AKT1, Non-specific serine/threonine protein kinase in Chlorocebus sabaeus [A0A0D9RBG0]

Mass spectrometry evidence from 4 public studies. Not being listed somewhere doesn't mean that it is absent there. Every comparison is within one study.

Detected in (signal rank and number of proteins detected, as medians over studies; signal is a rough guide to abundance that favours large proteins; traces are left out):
Vero E6 cells	rank 2200 of 6100 (1 study)
Vero E6 cells (Chlorocebus sabaeus with Severe acute respiratory syndrome coronavirus 2)	rank 2600 of 4400 (3 studies, 2200 to 3000)
COS-7 cells	rank 4100 of 7900 (1 study)